# Proteome of Zymomonas mobilis ZM4 growing anaerobically in minimal glucose medium [1-210 of 1473]

Zymomonas mobilis ZM4, an ethanologenic alphaproteobacterium, was grown without oxygen in bioreactors on a defined minimal medium. Its only nitrogen source was ammonium sulfate, with glucose, salts, iron and pantothenate added. Cells were collected in active growth, when half the glucose remained. Glucose is fermented to ethanol through the Entner–Doudoroff pathway.

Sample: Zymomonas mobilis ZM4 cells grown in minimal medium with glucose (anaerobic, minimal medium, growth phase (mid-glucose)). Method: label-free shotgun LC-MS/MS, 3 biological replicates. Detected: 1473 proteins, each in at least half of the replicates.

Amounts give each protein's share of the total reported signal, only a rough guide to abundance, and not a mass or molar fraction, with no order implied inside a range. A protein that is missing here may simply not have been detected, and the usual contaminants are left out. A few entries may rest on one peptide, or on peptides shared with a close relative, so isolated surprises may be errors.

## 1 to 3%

| symbol | protein name |
| --- | --- |
| dnaK | Chaperone protein DnaK |
| edd | Phosphogluconate dehydratase |
| fusA | Elongation factor G |
| gap | Glyceraldehyde-3-phosphate dehydrogenase |
| groEL | Chaperonin GroEL |
| pdc | Pyruvate decarboxylase |
| pgk | Phosphoglycerate kinase |
| rpoB | DNA-directed RNA polymerase subunit beta |
| rpoC | DNA-directed RNA polymerase subunit beta' |
| tuf | Elongation factor Tu |
| ZMO0152 | Pyruvate kinase |
| ZMO1000 |  |

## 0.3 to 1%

| id | name |
| --- | --- |
| adhB | Alcohol dehydrogenase 2 |
| ahcY | Adenosylhomocysteinase |
| alaS | Alanine--tRNA ligase |
| atpA | ATP synthase subunit alpha |
| atpD | ATP synthase subunit beta |
| carB | Carbamoyl phosphate synthase large chain |
| eda | 2-dehydro-3-deoxy-phosphogluconate aldolase |
| eno | Enolase |
| fhs | Formate--tetrahydrofolate ligase |
| gfo | Glucose--fructose oxidoreductase |
| glk | Glucokinase |
| glyA | Serine hydroxymethyltransferase |
| gpmA | 2,3-bisphosphoglycerate-dependent phosphoglycerate mutase |
| ilvC | Ketol-acid reductoisomerase (NADP(+)) |
| infB | Translation initiation factor IF-2 |
| metK | S-adenosylmethionine synthase |
| pgi | Glucose-6-phosphate isomerase |
| pnp | Polyribonucleotide nucleotidyltransferase |
| rplA | Large ribosomal subunit protein uL1 |
| rplB | Large ribosomal subunit protein uL2 |
| rplC | Large ribosomal subunit protein uL3 |
| rplD | Large ribosomal subunit protein uL4 |
| rplF | Large ribosomal subunit protein uL6 |
| rplI | Large ribosomal subunit protein bL9 |
| rplK | Large ribosomal subunit protein uL11 |
| rplL | Large ribosomal subunit protein bL12 |
| rplY | Large ribosomal subunit protein bL25 |
| rpsB | Small ribosomal subunit protein uS2 |
| rpsC | Small ribosomal subunit protein uS3 |
| rpsD | Small ribosomal subunit protein uS4 |
| rpsE | Small ribosomal subunit protein uS5 |
| rpsG | Small ribosomal subunit protein uS7 |
| rpsP | Small ribosomal subunit protein bS16 |
| thiC | Phosphomethylpyrimidine synthase |
| tig | Trigger factor |
| tsf | Elongation factor Ts |
| ZMO0279 | Cold-shock DNA-binding domain protein |
| ZMO0493 | Glutamine synthetase |
| ZMO0543 | Aconitate hydratase A |
| ZMO0556 |  |
| ZMO0676 |  |
| ZMO0837 |  |
| ZMO0883 |  |
| ZMO1109 | Tetratricopeptide repeat protein |
| ZMO1117 | Glutamate synthase [NADPH] large chain |
| ZMO1309 |  |
| ZMO1321 |  |
| ZMO1354 | OmpA/MotB domain protein |
| ZMO1407 |  |
| ZMO1422 | Peptidase M16 domain protein |
| ZMO1424 |  |
| ZMO1471 |  |
| ZMO1490 | Outer membrane protein beta-barrel domain-containing protein |
| ZMO1491 | Outer membrane protein beta-barrel domain-containing protein |
| ZMO1522 | TonB-dependent receptor |
| ZMO1694 | TonB-dependent receptor |
| ZMO1776 | Aminopeptidase |
| ZMO1798 | 30S ribosomal protein S1 |
| ZMO1891 | Threonine synthase |
| zwf | Glucose-6-phosphate 1-dehydrogenase |

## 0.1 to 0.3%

| gene or accession | name |
| --- | --- |
| acpP | Acyl carrier protein |
| adhA | Alcohol dehydrogenase 1 |
| argG | Argininosuccinate synthase |
| argH | Argininosuccinate lyase |
| aspS | Aspartate--tRNA(Asp/Asn) ligase |
| atpG | ATP synthase gamma chain |
| clpX | ATP-dependent Clp protease ATP-binding subunit ClpX |
| cysI | Sulfite reductase [NADPH] hemoprotein beta-component |
| cysJ | Sulfite reductase [NADPH] flavoprotein alpha-component |
| dapD | 2,3,4,5-tetrahydropyridine-2,6-dicarboxylate N-succinyltransferase |
| efp | Elongation factor P |
| folD | Bifunctional protein FolD |
| frk | Fructokinase |
| gatA | Glutamyl-tRNA(Gln) amidotransferase subunit A |
| gatB | Aspartyl/glutamyl-tRNA(Asn/Gln) amidotransferase subunit B |
| gltX2 | Glutamate--tRNA ligase 2 |
| gnl | Gluconolactonase |
| groES | Co-chaperonin GroES |
| grpE | Protein GrpE |
| guaA | GMP synthase [glutamine-hydrolyzing] |
| hisD | Histidinol dehydrogenase |
| ileS | Isoleucine--tRNA ligase |
| ilvD | Dihydroxy-acid dehydratase |
| ispG | 4-hydroxy-3-methylbut-2-en-1-yl diphosphate synthase (flavodoxin) |
| ispH | 4-hydroxy-3-methylbut-2-enyl diphosphate reductase |
| leuB | 3-isopropylmalate dehydrogenase |
| leuS | Leucine--tRNA ligase |
| pheT | Phenylalanine--tRNA ligase beta subunit |
| proS | Proline--tRNA ligase |
| purA | Adenylosuccinate synthetase |
| purC | Phosphoribosylaminoimidazole-succinocarboxamide synthase |
| purL | Phosphoribosylformylglycinamidine synthase subunit PurL |
| pyrG | CTP synthase |
| rplE | Large ribosomal subunit protein uL5 |
| rplJ | Large ribosomal subunit protein uL10 |
| rplN | Large ribosomal subunit protein uL14 |
| rplO | Large ribosomal subunit protein uL15 |
| rplP | Large ribosomal subunit protein uL16 |
| rplQ | Large ribosomal subunit protein bL17 |
| rplS | Large ribosomal subunit protein bL19 |
| rplV | Large ribosomal subunit protein uL22 |
| rplW | Large ribosomal subunit protein uL23 |
| rplX | Large ribosomal subunit protein uL24 |
| rpmB | Large ribosomal subunit protein bL28 |
| rpmE | Large ribosomal subunit protein bL31 |
| rpoA | DNA-directed RNA polymerase subunit alpha |
| rpsF | Small ribosomal subunit protein bS6 |
| rpsH | Small ribosomal subunit protein uS8 |
| rpsK | Small ribosomal subunit protein uS11 |
| rpsM | Small ribosomal subunit protein uS13 |
| secA | Protein translocase subunit SecA |
| sucC | Succinate--CoA ligase [ADP-forming] subunit beta |
| thrS | Threonine--tRNA ligase |
| tolB | Tol-Pal system protein TolB |
| valS | Valine--tRNA ligase |
| ZMO0027 |  |
| ZMO0128 | TonB-dependent receptor |
| ZMO0166 |  |
| ZMO0183 |  |
| ZMO0187 | Phospho-2-dehydro-3-deoxyheptonate aldolase |
| ZMO0193 |  |
| ZMO0202 | Methyl-accepting chemotaxis sensory transducer |
| ZMO0234 | Probable periplasmic serine endoprotease DegP-like |
| ZMO0244 | Histone family protein DNA-binding protein |
| ZMO0247 | Heat shock protein HslVU, ATPase subunit HslU |
| ZMO0339 | Phosphomannomutase |
| ZMO0342 | Aminotransferase |
| ZMO0376 |  |
| ZMO0405 | ATP-dependent Clp protease, ATP-binding subunit clpA |
| ZMO0408 |  |
| ZMO0467 | Parvulin-like PPIase |
| ZMO0474 |  |
| ZMO0483 | Homoserine dehydrogenase |
| ZMO0485 | Acyl-CoA dehydrogenase domain protein |
| ZMO0544 | Isocitrate dehydrogenase [NADP] |
| ZMO0585 |  |
| ZMO0611 | Flagellar hook protein FlgE |
| ZMO0662 | Adenylosuccinate lyase |
| ZMO0687 | Thiamine pyrophosphate protein TPP binding domain protein |
| ZMO0692 |  |
| ZMO0709 |  |
| ZMO0722 | Endothelin-converting enzyme 1 |
| ZMO0724 |  |
| ZMO0735 | Biotin carboxylase |
| ZMO0773 | Peptidyl-prolyl cis-trans isomerase |
| ZMO0843 |  |
| ZMO0847 | Carbohydrate-selective porin OprB |
| ZMO0874 | Hopanoid biosynthesis associated radical SAM protein HpnH |
| ZMO0878 |  |
| ZMO0884 |  |
| ZMO0903 |  |
| ZMO0905 | Periplasmic glucan biosynthesis protein MdoG |
| ZMO0912 | DUF885 domain-containing protein |
| ZMO0913 | Branched-chain-amino-acid aminotransferase |
| ZMO0973 | Hopanoid biosynthesis associated radical SAM protein HpnJ |
| ZMO0976 | Mutant aldo/keto reductase |
| ZMO0980 | Beta sliding clamp |
| ZMO1019 | Deoxyhypusine synthase-like protein |
| ZMO1034 | Calcium-binding EF-hand-containing protein |
| ZMO1092 |  |
| ZMO1113 | FAD-dependent pyridine nucleotide-disulfide oxidoreductase |
| ZMO1116 | Glutamate synthase, small subunit |
| ZMO1137 | Phosphoserine phosphatase |
| ZMO1148 |  |
| ZMO1222 | 3-oxoacyl-[acyl-carrier-protein] reductase |
| ZMO1272 | Succinylglutamic semialdehyde dehydrogenase |
| ZMO1275 | Threonine dehydratase |
| ZMO1278 | 3-oxoacyl-[acyl-carrier-protein] synthase 2 |
| ZMO1345 | Aminopeptidase N |
| ZMO1347 | Aromatic amino acid beta-eliminating lyase/threonine aldolase |
| ZMO1417 | DEAD/DEAH box helicase domain protein |
| ZMO1444 |  |
| ZMO1468 | Uncharacterized protein |
| ZMO1478 |  |
| ZMO1496 |  |
| ZMO1519 |  |
| ZMO1557 |  |
| ZMO1570 | Formate acetyltransferase |
| ZMO1583 |  |
| ZMO1593 | Peptidase M61 domain protein |
| ZMO1609 | Uncharacterized protein |
| ZMO1623 |  |
| ZMO1652 | 2-nitropropane dioxygenase NPD |
| ZMO1653 | Aspartokinase |
| ZMO1684 | phosphoserine transaminase |
| ZMO1685 | D-3-phosphoglycerate dehydrogenase |
| ZMO1692 | Enoyl-[acyl-carrier-protein] reductase [NADH] |
| ZMO1716 | Biopolymer transport protein ExbB |
| ZMO1717 | TonB family protein |
| ZMO1721 | Glyoxalase/bleomycin resistance protein/dioxygenase |
| ZMO1727 | Aminotransferase |
| ZMO1771 | Iron-containing alcohol dehydrogenase |
| ZMO1779 | Antibiotic biosynthesis monooxygenase |
| ZMO1912 |  |
| ZMO1996 |  |
| ZMO2002 |  |
| ZMO2003 |  |
| ZMO2004 |  |

Entner–Doudoroff and ethanol-fermentation enzymes, translation factors and chaperones dominate the top, as expected for this organism. The large subunit of glutamate synthase and glutamine synthetase also rank among the most abundant proteins, consistent with cells that must assimilate all of their nitrogen from ammonium. Serine hydroxymethyltransferase, S-adenosylmethionine synthase and formate–tetrahydrofolate ligase also rank high.